Fkbp1a (Peptidylprolyl isomerase) in Cavia porcellus

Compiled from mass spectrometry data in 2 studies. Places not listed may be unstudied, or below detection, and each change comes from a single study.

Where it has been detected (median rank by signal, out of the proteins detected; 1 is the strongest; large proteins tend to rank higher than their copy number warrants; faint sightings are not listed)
* cochlea; #490 of 1300 (1 study)
* choroid; #1200 of 6700 (1 study)
* sclera; #2000 of 6100 (1 study)
* retina; #3000 of 6600 (1 study)